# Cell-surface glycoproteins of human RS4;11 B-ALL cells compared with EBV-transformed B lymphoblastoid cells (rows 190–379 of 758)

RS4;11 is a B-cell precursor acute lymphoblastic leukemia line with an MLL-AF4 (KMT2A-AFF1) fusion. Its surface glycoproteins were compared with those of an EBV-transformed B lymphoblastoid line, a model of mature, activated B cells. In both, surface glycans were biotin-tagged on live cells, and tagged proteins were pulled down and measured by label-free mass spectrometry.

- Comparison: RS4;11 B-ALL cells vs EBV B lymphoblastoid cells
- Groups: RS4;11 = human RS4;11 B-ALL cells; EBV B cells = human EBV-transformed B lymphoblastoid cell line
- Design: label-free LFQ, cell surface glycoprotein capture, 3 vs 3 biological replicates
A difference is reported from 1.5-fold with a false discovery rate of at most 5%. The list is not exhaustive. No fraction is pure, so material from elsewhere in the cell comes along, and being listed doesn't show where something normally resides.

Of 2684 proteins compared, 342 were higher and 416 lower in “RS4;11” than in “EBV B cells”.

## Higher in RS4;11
{"gene": "NT5E", "accession": "P21589", "description": "5'-nucleotidase", "fold_change": "9.3x", "consistent_replicates": "3/3", "q": 0.0004}
{"gene": "RUNX1", "accession": "Q01196", "description": "Runt-related transcription factor 1", "fold_change": "9.1x", "consistent_replicates": "3/3", "q": 0.0002}
{"gene": "MRC2", "accession": "Q9UBG0", "description": "C-type mannose receptor 2", "fold_change": "8.9x", "consistent_replicates": "3/3", "q": 0.004}
{"gene": "DAGLB", "accession": "Q8NCG7", "description": "Diacylglycerol lipase-beta", "fold_change": "8.7x", "consistent_replicates": "3/3", "q": 0.003}
{"gene": "TENM3", "accession": "Q9P273", "description": "Teneurin-3", "fold_change": "8.1x", "consistent_replicates": "3/3", "q": 0.001}
{"gene": "FAM171A2", "accession": "A8MVW0", "description": "Protein FAM171A2", "fold_change": "7.7x", "consistent_replicates": "3/3", "q": 0.02}
{"gene": "H2BC14/H2BC15/H2BC9/…", "accession": "Q99879", "description": "Histone H2B type 1-M", "fold_change": "7.7x", "consistent_replicates": "3/3", "q": 0.002}
{"gene": "H2AC20/H2AC18/H2AC14/…", "accession": "Q16777", "description": "Histone H2A type 2-C", "fold_change": "7.5x", "consistent_replicates": "3/3", "q": 0.002}
{"gene": "ZNF22", "accession": "P17026", "description": "Zinc finger protein 22", "fold_change": "7.3x", "consistent_replicates": "3/3", "q": 0.006}
{"gene": "ADGRA3", "accession": "Q8IWK6", "description": "Adhesion G protein-coupled receptor A3", "fold_change": "6.9x", "consistent_replicates": "3/3", "q": 0.005}
{"gene": "ZAP70", "accession": "P43403", "description": "Tyrosine-protein kinase ZAP-70", "fold_change": "6.8x", "consistent_replicates": "3/3", "q": 0.002}
{"gene": "PTPRG", "accession": "P23470", "description": "Receptor-type tyrosine-protein phosphatase gamma", "fold_change": "6.1x", "consistent_replicates": "3/3", "q": 0.009}
{"gene": "CADM2", "accession": "Q8N3J6", "description": "Cell adhesion molecule 2", "fold_change": "5.9x", "consistent_replicates": "3/3", "q": 0.004}
{"gene": "SLC44A1", "accession": "Q8WWI5", "description": "Choline transporter-like protein 1", "fold_change": "5.7x", "consistent_replicates": "3/3", "q": 0.001}
{"gene": "PLXNB1", "accession": "O43157", "description": "Plexin-B1", "fold_change": "5.6x", "consistent_replicates": "3/3", "q": 0.0005}
{"gene": "BLK", "accession": "P51451", "description": "Tyrosine-protein kinase Blk", "fold_change": "5.4x", "consistent_replicates": "3/3", "q": 0.0007}
{"gene": "CD99", "accession": "P14209", "description": "CD99 antigen", "fold_change": "5.4x", "consistent_replicates": "3/3", "q": 0.007}
{"gene": "GNA13", "accession": "Q14344", "description": "Guanine nucleotide-binding protein subunit alpha-13", "fold_change": "5.3x", "consistent_replicates": "3/3", "q": 0.0008}
{"gene": "AASS", "accession": "Q9UDR5", "description": "Alpha-aminoadipic semialdehyde synthase, mitochondrial", "fold_change": "5.2x", "consistent_replicates": "3/3", "q": 0.05}
{"gene": "RB1", "accession": "P06400", "description": "Retinoblastoma-associated protein", "fold_change": "5.1x", "consistent_replicates": "3/3", "q": 0.009}
{"gene": "CD38", "accession": "P28907", "description": "ADP-ribosyl cyclase/cyclic ADP-ribose hydrolase 1", "fold_change": "5x", "consistent_replicates": "3/3", "q": 0.0009}
{"gene": "SYNE3", "accession": "Q6ZMZ3", "description": "Nesprin-3", "fold_change": "4.9x", "consistent_replicates": "3/3", "q": 0.006}
{"gene": "TMEM201", "accession": "Q5SNT2", "description": "Transmembrane protein 201", "fold_change": "4.8x", "consistent_replicates": "3/3", "q": 0.0008}
{"gene": "TUBB3", "accession": "Q13509", "description": "Tubulin beta-3 chain", "fold_change": "4.8x", "consistent_replicates": "3/3", "q": 0.03}
{"gene": "TMX4", "accession": "Q9H1E5", "description": "Thioredoxin-related transmembrane protein 4", "fold_change": "4.7x", "consistent_replicates": "3/3", "q": 0.002}
{"gene": "CAT", "accession": "P04040", "description": "Catalase", "fold_change": "4.6x", "consistent_replicates": "3/3", "q": 0.02}
{"gene": "HEXB", "accession": "P07686", "description": "Beta-hexosaminidase subunit beta", "fold_change": "4.5x", "consistent_replicates": "3/3", "q": 0.01}
{"gene": "PALS2", "accession": "Q9NZW5", "description": "Protein PALS2", "fold_change": "4.5x", "consistent_replicates": "3/3", "q": 0.01}
{"gene": "H4C1", "accession": "P62805", "description": "Histone H4", "fold_change": "4.3x", "consistent_replicates": "3/3", "q": 0.005}
{"gene": "UBAC2", "accession": "Q8NBM4", "description": "Ubiquitin-associated domain-containing protein 2", "fold_change": "4.3x", "consistent_replicates": "3/3", "q": 0.008}
{"gene": "SLC6A9", "accession": "P48067", "description": "Sodium- and chloride-dependent glycine transporter 1", "fold_change": "4.2x", "consistent_replicates": "3/3", "q": 0.02}
{"gene": "OAT", "accession": "P04181", "description": "Ornithine aminotransferase, mitochondrial", "fold_change": "4.2x", "consistent_replicates": "3/3", "q": 0.003}
{"gene": "ZMYM4", "accession": "Q5VZL5", "description": "Zinc finger MYM-type protein 4", "fold_change": "4.1x", "consistent_replicates": "3/3", "q": 0.01}
{"gene": "SMAGP", "accession": "Q0VAQ4", "description": "Small cell adhesion glycoprotein", "fold_change": "4.1x", "consistent_replicates": "3/3", "q": 0.008}
{"gene": "MACROH2A1", "accession": "O75367", "description": "Core histone macro-H2A.1", "fold_change": "4x", "consistent_replicates": "3/3", "q": 0.005}
{"gene": "VEZF1", "accession": "Q14119", "description": "Vascular endothelial zinc finger 1", "fold_change": "4x", "consistent_replicates": "3/3", "q": 0.01}
{"gene": "SLC1A5", "accession": "Q15758", "description": "Neutral amino acid transporter B(0)", "fold_change": "4x", "consistent_replicates": "3/3", "q": 0.004}
{"gene": "SUGP2", "accession": "Q8IX01", "description": "SURP and G-patch domain-containing protein 2", "fold_change": "4x", "consistent_replicates": "3/3", "q": 0.002}
{"gene": "LEMD3", "accession": "Q9Y2U8", "description": "Inner nuclear membrane protein Man1", "fold_change": "3.9x", "consistent_replicates": "2/2", "q": 0.02}
{"gene": "STXBP3", "accession": "O00186", "description": "Syntaxin-binding protein 3", "fold_change": "3.9x", "consistent_replicates": "3/3", "q": 0.01}
{"gene": "SLC52A2", "accession": "Q9HAB3", "description": "Solute carrier family 52, riboflavin transporter, member 2", "fold_change": "3.8x", "consistent_replicates": "3/3", "q": 0.01}
{"gene": "NPC1", "accession": "O15118", "description": "NPC intracellular cholesterol transporter 1", "fold_change": "3.8x", "consistent_replicates": "3/3", "q": 0.02}
{"gene": "CALR", "accession": "P27797", "description": "Calreticulin", "fold_change": "3.7x", "consistent_replicates": "3/3", "q": 0.03}
{"gene": "NUMA1", "accession": "Q14980", "description": "Nuclear mitotic apparatus protein 1", "fold_change": "3.7x", "consistent_replicates": "3/3", "q": 0.03}
{"gene": "NECTIN1", "accession": "Q15223", "description": "Nectin-1", "fold_change": "3.7x", "consistent_replicates": "3/3", "q": 0.006}
{"gene": "CTSD", "accession": "P07339", "description": "Cathepsin D", "fold_change": "3.7x", "consistent_replicates": "3/3", "q": 0.03}
{"gene": "EFNB1", "accession": "P98172", "description": "Ephrin-B1", "fold_change": "3.6x", "consistent_replicates": "3/3", "q": 0.02}

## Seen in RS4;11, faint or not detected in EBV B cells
{"symbol": "EFNB3", "accession": "Q15768", "description": "Ephrin-B3", "replicates_detected": "3/3"}
{"symbol": "DCHS1", "accession": "Q96JQ0", "description": "Protocadherin-16", "replicates_detected": "3/3"}
{"symbol": "KCNA3", "accession": "P22001", "description": "Potassium voltage-gated channel subfamily A member 3", "replicates_detected": "3/3"}
{"symbol": "NEGR1", "accession": "Q7Z3B1", "description": "Neuronal growth regulator 1", "replicates_detected": "3/3"}
{"symbol": "LGALS7", "accession": "P47929", "description": "Galectin-7", "replicates_detected": "3/3"}
{"symbol": "GATM", "accession": "P50440", "description": "Glycine amidinotransferase, mitochondrial", "replicates_detected": "3/3"}
{"symbol": "VAV3", "accession": "Q9UKW4", "description": "Guanine nucleotide exchange factor VAV3", "replicates_detected": "3/3"}
{"symbol": "ENDOD1", "accession": "O94919", "description": "Endonuclease domain-containing 1 protein", "replicates_detected": "3/3"}
{"symbol": "F2RL3", "accession": "Q96RI0", "description": "Proteinase-activated receptor 4", "replicates_detected": "3/3"}
{"symbol": "ZNF629", "accession": "Q9UEG4", "description": "Zinc finger protein 629", "replicates_detected": "3/3"}
{"symbol": "RASGRP2", "accession": "Q7LDG7", "description": "RAS guanyl-releasing protein 2", "replicates_detected": "3/3"}
{"symbol": "LRFN1", "accession": "Q9P244", "description": "Leucine-rich repeat and fibronectin type III domain-containing protein 1", "replicates_detected": "3/3"}
{"symbol": "NTRK1", "accession": "P04629", "description": "High affinity nerve growth factor receptor", "replicates_detected": "3/3"}
{"symbol": "HIP1R", "accession": "O75146", "description": "Huntingtin-interacting protein 1-related protein", "replicates_detected": "3/3"}
{"symbol": "TRPM2", "accession": "O94759", "description": "Transient receptor potential cation channel subfamily M member 2", "replicates_detected": "3/3"}
{"symbol": "BZW2", "accession": "Q9Y6E2", "description": "eIF5-mimic protein 1", "replicates_detected": "3/3"}
{"symbol": "ITM2B", "accession": "Q9Y287", "description": "Integral membrane protein 2B", "replicates_detected": "3/3"}
{"symbol": "TRPM4", "accession": "Q8TD43", "description": "Transient receptor potential cation channel subfamily M member 4", "replicates_detected": "3/3"}
{"symbol": "ITGA9", "accession": "Q13797", "description": "Integrin alpha-9", "replicates_detected": "3/3"}
{"symbol": "PLXDC2", "accession": "Q6UX71", "description": "Plexin domain-containing protein 2", "replicates_detected": "3/3"}
{"symbol": "IQGAP2", "accession": "Q13576", "description": "Ras GTPase-activating-like protein IQGAP2", "replicates_detected": "3/3"}
{"symbol": "MPP1", "accession": "Q00013", "description": "55 kDa erythrocyte membrane protein", "replicates_detected": "3/3"}
{"symbol": "FADS1", "accession": "O60427", "description": "Acyl-CoA (8-3)-desaturase", "replicates_detected": "3/3"}
{"symbol": "FGFRL1", "accession": "Q8N441", "description": "Fibroblast growth factor receptor-like 1", "replicates_detected": "3/3"}
{"symbol": "SNTB1", "accession": "Q13884", "description": "Beta-1-syntrophin", "replicates_detected": "3/3"}
{"symbol": "NADK2", "accession": "Q4G0N4", "description": "NAD kinase 2, mitochondrial", "replicates_detected": "3/3"}
{"symbol": "GLRX5", "accession": "Q86SX6", "description": "Glutaredoxin-related protein 5, mitochondrial", "replicates_detected": "3/3"}
{"symbol": "RAB13", "accession": "P51153", "description": "Ras-related protein Rab-13", "replicates_detected": "3/3"}
{"symbol": "SIGIRR", "accession": "Q6IA17", "description": "Single Ig IL-1-related receptor", "replicates_detected": "3/3"}
{"symbol": "FAM111B", "accession": "Q6SJ93", "description": "Serine protease FAM111B", "replicates_detected": "3/3"}
{"symbol": "PUS1", "accession": "Q9Y606", "description": "Pseudouridylate synthase 1 homolog", "replicates_detected": "3/3"}
{"symbol": "RTN4RL2", "accession": "Q86UN3", "description": "Reticulon-4 receptor-like 2", "replicates_detected": "3/3"}
{"symbol": "STIM2", "accession": "Q9P246", "description": "Stromal interaction molecule 2", "replicates_detected": "3/3"}
{"symbol": "BCAT1", "accession": "P54687", "description": "Branched-chain-amino-acid aminotransferase, cytosolic", "replicates_detected": "3/3"}
{"symbol": "MAD2L1", "accession": "Q13257", "description": "Mitotic spindle assembly checkpoint protein MAD2A", "replicates_detected": "3/3"}
{"symbol": "MPDU1", "accession": "O75352", "description": "Mannose-P-dolichol utilization defect 1 protein", "replicates_detected": "3/3"}
{"symbol": "PTPRD", "accession": "P23468", "description": "Receptor-type tyrosine-protein phosphatase delta", "replicates_detected": "3/3"}
{"symbol": "ZNF362", "accession": "Q5T0B9", "description": "Zinc finger protein 362", "replicates_detected": "3/3"}
{"symbol": "RAP2B", "accession": "P61225", "description": "Ras-related protein Rap-2b", "replicates_detected": "3/3"}
{"symbol": "CLEC2D", "accession": "Q9UHP7", "description": "C-type lectin domain family 2 member D", "replicates_detected": "3/3"}
{"symbol": "ELAPOR2", "accession": "A8MWY0", "description": "Endosome/lysosome-associated apoptosis and autophagy regulator family member 2", "replicates_detected": "3/3"}
{"symbol": "SLC4A11", "accession": "Q8NBS3", "description": "Solute carrier family 4 member 11", "replicates_detected": "3/3"}
{"symbol": "CDH4", "accession": "P55283", "description": "Cadherin-4", "replicates_detected": "3/3"}
{"symbol": "HIGD1A", "accession": "Q9Y241", "description": "HIG1 domain family member 1A, mitochondrial", "replicates_detected": "3/3"}
{"symbol": "GNAI1", "accession": "P63096", "description": "Guanine nucleotide-binding protein G(i) subunit alpha-1", "replicates_detected": "3/3"}
{"symbol": "NCAM2", "accession": "O15394", "description": "Neural cell adhesion molecule 2", "replicates_detected": "3/3"}
{"symbol": "SLC22A16", "accession": "Q86VW1", "description": "Solute carrier family 22 member 16", "replicates_detected": "3/3"}
{"symbol": "H1-3", "accession": "P16402", "description": "Histone H1.3", "replicates_detected": "3/3"}

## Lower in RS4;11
{"gene": "CD83", "protein_id": "Q01151", "description": "CD83 antigen", "fold_change": "10x", "consistent_replicates": "2/2", "q": 0.02}
{"gene": "TUBA4A", "protein_id": "P68366", "description": "Tubulin alpha-4A chain", "fold_change": "10x", "consistent_replicates": "3/3", "q": 0.0008}
{"gene": "ICAM1", "protein_id": "P05362", "description": "Intercellular adhesion molecule 1", "fold_change": "10x", "consistent_replicates": "3/3", "q": 0.004}
{"gene": "LRBA", "protein_id": "P50851", "description": "Lipopolysaccharide-responsive and beige-like anchor protein", "fold_change": "9.7x", "consistent_replicates": "3/3", "q": 0.004}
{"gene": "RNF213", "protein_id": "Q63HN8", "description": "E3 ubiquitin-protein ligase RNF213", "fold_change": "9.2x", "consistent_replicates": "3/3", "q": 0.005}
{"gene": "TNFRSF10A", "protein_id": "O00220", "description": "Tumor necrosis factor receptor superfamily member 10A", "fold_change": "9.1x", "consistent_replicates": "3/3", "q": 0.001}
{"gene": "TSPAN33", "protein_id": "Q86UF1", "description": "Tetraspanin-33", "fold_change": "9.1x", "consistent_replicates": "3/3", "q": 0.0003}
{"gene": "TRPV2", "protein_id": "Q9Y5S1", "description": "Transient receptor potential cation channel subfamily V member 2", "fold_change": "8.7x", "consistent_replicates": "3/3", "q": 0.0006}
{"gene": "CD226", "protein_id": "Q15762", "description": "CD226 antigen", "fold_change": "8x", "consistent_replicates": "2/2", "q": 0.01}
{"gene": "LILRB4", "protein_id": "Q8NHJ6", "description": "Leukocyte immunoglobulin-like receptor subfamily B member 4", "fold_change": "7.7x", "consistent_replicates": "3/3", "q": 0.002}
{"gene": "LACTB", "protein_id": "P83111", "description": "Serine beta-lactamase-like protein LACTB, mitochondrial", "fold_change": "7.7x", "consistent_replicates": "2/2", "q": 0.003}
{"gene": "INPP5D", "protein_id": "Q92835", "description": "Phosphatidylinositol 3,4,5-trisphosphate 5-phosphatase 1", "fold_change": "7.6x", "consistent_replicates": "3/3", "q": 0.02}
{"gene": "CR1", "protein_id": "P17927", "description": "Complement receptor type 1", "fold_change": "7.5x", "consistent_replicates": "3/3", "q": 0.02}
{"gene": "FDXR", "protein_id": "P22570", "description": "NADPH:adrenodoxin oxidoreductase, mitochondrial", "fold_change": "7.5x", "consistent_replicates": "3/3", "q": 0.01}
{"gene": "WARS1", "protein_id": "P23381", "description": "Tryptophan--tRNA ligase, cytoplasmic", "fold_change": "7.4x", "consistent_replicates": "3/3", "q": 0.003}
{"gene": "CSK", "protein_id": "P41240", "description": "Tyrosine-protein kinase CSK", "fold_change": "7.2x", "consistent_replicates": "3/3", "q": 0.004}
{"gene": "IDH3A", "protein_id": "P50213", "description": "Isocitrate dehydrogenase [NAD] subunit alpha, mitochondrial", "fold_change": "7.2x", "consistent_replicates": "3/3", "q": 0.02}
{"gene": "JAK3", "protein_id": "P52333", "description": "Tyrosine-protein kinase JAK3", "fold_change": "7.1x", "consistent_replicates": "3/3", "q": 0.0008}
{"gene": "WDFY4", "protein_id": "Q6ZS81", "description": "WD repeat- and FYVE domain-containing protein 4", "fold_change": "6.9x", "consistent_replicates": "2/2", "q": 0.03}
{"gene": "HLA-A", "protein_id": "P04439", "description": "HLA class I histocompatibility antigen, A alpha chain", "fold_change": "6.8x", "consistent_replicates": "3/3", "q": 0.002}
{"gene": "DNAJC3", "protein_id": "Q13217", "description": "DnaJ homolog subfamily C member 3", "fold_change": "6.8x", "consistent_replicates": "3/3", "q": 0.002}
{"gene": "BCKDHB", "protein_id": "P21953", "description": "2-oxoisovalerate dehydrogenase subunit beta, mitochondrial", "fold_change": "6.7x", "consistent_replicates": "3/3", "q": 0.0008}
{"gene": "SLC2A1", "protein_id": "P11166", "description": "Solute carrier family 2, facilitated glucose transporter member 1", "fold_change": "6.7x", "consistent_replicates": "3/3", "q": 0.03}
{"gene": "ITGAV", "protein_id": "P06756", "description": "Integrin alpha-V", "fold_change": "6.6x", "consistent_replicates": "3/3", "q": 0.004}
{"gene": "ADGRE5", "protein_id": "P48960", "description": "Adhesion G protein-coupled receptor E5", "fold_change": "6.6x", "consistent_replicates": "3/3", "q": 0.001}
{"gene": "TAP2", "protein_id": "Q03519", "description": "Antigen peptide transporter 2", "fold_change": "6.3x", "consistent_replicates": "3/3", "q": 0.0003}
{"gene": "HLA-B", "protein_id": "P01889", "description": "HLA class I histocompatibility antigen, B alpha chain", "fold_change": "6.3x", "consistent_replicates": "3/3", "q": 0.003}
{"gene": "ANXA6", "protein_id": "P08133", "description": "Annexin A6", "fold_change": "6.3x", "consistent_replicates": "3/3", "q": 0.008}
{"gene": "ICAM3", "protein_id": "P32942", "description": "Intercellular adhesion molecule 3", "fold_change": "6.1x", "consistent_replicates": "3/3", "q": 0.002}
{"gene": "TYK2", "protein_id": "P29597", "description": "Non-receptor tyrosine-protein kinase TYK2", "fold_change": "6x", "consistent_replicates": "3/3", "q": 0.01}
{"gene": "ACSL1", "protein_id": "P33121", "description": "Long-chain-fatty-acid--CoA ligase 1", "fold_change": "6x", "consistent_replicates": "2/2", "q": 0.003}
{"gene": "B2M", "protein_id": "P61769", "description": "Beta-2-microglobulin", "fold_change": "6x", "consistent_replicates": "3/3", "q": 0.004}
{"gene": "FCRLA", "protein_id": "Q7L513", "description": "Fc receptor-like A", "fold_change": "5.9x", "consistent_replicates": "3/3", "q": 0.02}
{"gene": "ECE1", "protein_id": "P42892", "description": "Endothelin-converting enzyme 1", "fold_change": "5.9x", "consistent_replicates": "3/3", "q": 0.003}
{"gene": "IL2RG", "protein_id": "P31785", "description": "Cytokine receptor common subunit gamma", "fold_change": "5.8x", "consistent_replicates": "2/2", "q": 0.003}
{"gene": "CD58", "protein_id": "P19256", "description": "Lymphocyte function-associated antigen 3", "fold_change": "5.4x", "consistent_replicates": "3/3", "q": 0.0007}
{"gene": "GALNT7", "protein_id": "Q86SF2", "description": "N-acetylgalactosaminyltransferase 7", "fold_change": "5.4x", "consistent_replicates": "3/3", "q": 0.02}
{"gene": "FCMR", "protein_id": "O60667", "description": "Immunoglobulin mu Fc receptor", "fold_change": "5.4x", "consistent_replicates": "2/2", "q": 0.004}
{"gene": "SLC25A17", "protein_id": "O43808", "description": "Peroxisomal membrane protein PMP34", "fold_change": "5.3x", "consistent_replicates": "3/3", "q": 0.001}
{"gene": "PON2", "protein_id": "Q15165", "description": "Serum paraoxonase/arylesterase 2", "fold_change": "5.2x", "consistent_replicates": "3/3", "q": 0.001}
{"gene": "SLC23A2", "protein_id": "Q9UGH3", "description": "Solute carrier family 23 member 2", "fold_change": "5.1x", "consistent_replicates": "3/3", "q": 0.01}
{"gene": "CD48", "protein_id": "P09326", "description": "CD48 antigen", "fold_change": "5.1x", "consistent_replicates": "3/3", "q": 0.006}
{"gene": "RAD50", "protein_id": "Q92878", "description": "DNA repair protein RAD50", "fold_change": "5x", "consistent_replicates": "3/3", "q": 0.004}
{"gene": "SLC12A4", "protein_id": "Q9UP95", "description": "Solute carrier family 12 member 4", "fold_change": "5x", "consistent_replicates": "3/3", "q": 0.004}
{"gene": "SLC12A6", "protein_id": "Q9UHW9", "description": "Solute carrier family 12 member 6", "fold_change": "5x", "consistent_replicates": "3/3", "q": 0.002}
{"gene": "CPOX", "protein_id": "P36551", "description": "Oxygen-dependent coproporphyrinogen-III oxidase, mitochondrial", "fold_change": "4.9x", "consistent_replicates": "3/3", "q": 0.004}
{"gene": "TAP1", "protein_id": "Q03518", "description": "Antigen peptide transporter 1", "fold_change": "4.9x", "consistent_replicates": "3/3", "q": 0.002}
{"gene": "CAP1", "protein_id": "Q01518", "description": "Adenylyl cyclase-associated protein 1", "fold_change": "4.9x", "consistent_replicates": "3/3", "q": 0.02}

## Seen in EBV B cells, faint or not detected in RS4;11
{"gene_name": "DHCR24", "protein_id": "Q15392", "description": "Delta(24)-sterol reductase", "replicates_detected": "3/3"}
{"gene_name": "CD1C", "protein_id": "P29017", "description": "T-cell surface glycoprotein CD1c", "replicates_detected": "3/3"}
{"gene_name": "FFAR2", "protein_id": "O15552", "description": "Free fatty acid receptor 2", "replicates_detected": "3/3"}
{"gene_name": "TNFRSF4", "protein_id": "P43489", "description": "Tumor necrosis factor receptor superfamily member 4", "replicates_detected": "3/3"}
{"gene_name": "CCR10", "protein_id": "P46092", "description": "C-C chemokine receptor type 10", "replicates_detected": "3/3"}
{"gene_name": "ANKRD44", "protein_id": "Q8N8A2", "description": "Serine/threonine-protein phosphatase 6 regulatory ankyrin repeat subunit B", "replicates_detected": "3/3"}
{"gene_name": "CMKLR1", "protein_id": "Q99788", "description": "Chemerin-like receptor 1", "replicates_detected": "3/3"}
{"gene_name": "ATP6V0A1", "protein_id": "Q93050", "description": "V-type proton ATPase 116 kDa subunit a 1", "replicates_detected": "3/3"}
{"gene_name": "ACAA1", "protein_id": "P09110", "description": "3-ketoacyl-CoA thiolase, peroxisomal", "replicates_detected": "3/3"}
{"gene_name": "ADAM8", "protein_id": "P78325", "description": "Disintegrin and metalloproteinase domain-containing protein 8", "replicates_detected": "3/3"}
{"gene_name": "CSF1", "protein_id": "P09603", "description": "Macrophage colony-stimulating factor 1", "replicates_detected": "3/3"}
{"gene_name": "CD4", "protein_id": "P01730", "description": "T-cell surface glycoprotein CD4", "replicates_detected": "3/3"}
{"gene_name": "OCLN", "protein_id": "Q16625", "description": "Occludin", "replicates_detected": "3/3"}
{"gene_name": "LAX1", "protein_id": "Q8IWV1", "description": "Lymphocyte transmembrane adapter 1", "replicates_detected": "3/3"}
{"gene_name": "CXADR", "protein_id": "P78310", "description": "Coxsackievirus and adenovirus receptor", "replicates_detected": "3/3"}
{"gene_name": "TNFSF14", "protein_id": "O43557", "description": "Tumor necrosis factor ligand superfamily member 14", "replicates_detected": "3/3"}
{"gene_name": "GPR55", "protein_id": "Q9Y2T6", "description": "G-protein coupled receptor 55", "replicates_detected": "3/3"}
{"gene_name": "TES", "protein_id": "Q9UGI8", "description": "Testin", "replicates_detected": "3/3"}
{"gene_name": "DDR2", "protein_id": "Q16832", "description": "Discoidin domain-containing receptor 2", "replicates_detected": "3/3"}
{"gene_name": "RUNX3", "protein_id": "Q13761", "description": "Runt-related transcription factor 3", "replicates_detected": "3/3"}
{"gene_name": "CENPV", "protein_id": "Q7Z7K6", "description": "Centromere protein V", "replicates_detected": "3/3"}
{"gene_name": "LGALS3", "protein_id": "P17931", "description": "Galectin-3", "replicates_detected": "3/3"}
{"gene_name": "S1PR1", "protein_id": "P21453", "description": "Sphingosine 1-phosphate receptor 1", "replicates_detected": "3/3"}
{"gene_name": "ATP2C1", "protein_id": "P98194", "description": "Calcium-transporting ATPase type 2C member 1", "replicates_detected": "3/3"}
{"gene_name": "S1PR2", "protein_id": "O95136", "description": "Sphingosine 1-phosphate receptor 2", "replicates_detected": "3/3"}
{"gene_name": "TNPO2", "protein_id": "O14787", "description": "Transportin-2", "replicates_detected": "3/3"}
{"gene_name": "P2RY10", "protein_id": "O00398", "description": "Putative P2Y purinoceptor 10", "replicates_detected": "3/3"}
{"gene_name": "DBT", "protein_id": "P11182", "description": "Lipoamide acyltransferase component of branched-chain alpha-keto acid dehydrogenase complex, mitochondrial", "replicates_detected": "3/3"}
{"gene_name": "CYSLTR1", "protein_id": "Q9Y271", "description": "Cysteinyl leukotriene receptor 1", "replicates_detected": "3/3"}
{"gene_name": "TUBA8", "protein_id": "Q9NY65", "description": "Tubulin alpha-8 chain", "replicates_detected": "3/3"}
{"gene_name": "CHL1", "protein_id": "O00533", "description": "Neural cell adhesion molecule L1-like protein", "replicates_detected": "3/3"}
{"gene_name": "CORO1C", "protein_id": "Q9ULV4", "description": "Coronin-1C", "replicates_detected": "3/3"}
{"gene_name": "MYO1F", "protein_id": "O00160", "description": "Unconventional myosin-If", "replicates_detected": "3/3"}
{"gene_name": "CCR9", "protein_id": "P51686", "description": "C-C chemokine receptor type 9", "replicates_detected": "3/3"}
{"gene_name": "GIMAP5", "protein_id": "Q96F15", "description": "GTPase IMAP family member 5", "replicates_detected": "3/3"}
{"gene_name": "RAB29", "protein_id": "O14966", "description": "Ras-related protein Rab-7L1", "replicates_detected": "3/3"}
{"gene_name": "GIMAP1", "protein_id": "Q8WWP7", "description": "GTPase IMAP family member 1", "replicates_detected": "3/3"}
{"gene_name": "SLC2A6", "protein_id": "Q9UGQ3", "description": "Solute carrier family 2, facilitated glucose transporter member 6", "replicates_detected": "3/3"}
{"gene_name": "MCOLN2", "protein_id": "Q8IZK6", "description": "Mucolipin-2", "replicates_detected": "3/3"}
{"gene_name": "NIBAN1", "protein_id": "Q9BZQ8", "description": "Protein Niban 1", "replicates_detected": "3/3"}
{"gene_name": "DCBLD1", "protein_id": "Q8N8Z6", "description": "Discoidin, CUB and LCCL domain-containing protein 1", "replicates_detected": "3/3"}
{"gene_name": "TMEM200A", "protein_id": "Q86VY9", "description": "Transmembrane protein 200A", "replicates_detected": "3/3"}
{"gene_name": "CEACAM1", "protein_id": "P13688", "description": "Cell adhesion molecule CEACAM1", "replicates_detected": "3/3"}
{"gene_name": "TGFBR3", "protein_id": "Q03167", "description": "Transforming growth factor beta receptor type 3", "replicates_detected": "3/3"}
{"gene_name": "BCCIP", "protein_id": "Q9P287", "description": "BRCA2 and CDKN1A-interacting protein", "replicates_detected": "3/3"}
{"gene_name": "PDXDC1/PDXDC2P", "protein_id": "Q6P996", "description": "Pyridoxal-dependent decarboxylase domain-containing protein 1", "replicates_detected": "3/3"}
{"gene_name": "NFKB2", "protein_id": "Q00653", "description": "Nuclear factor NF-kappa-B p100 subunit", "replicates_detected": "3/3"}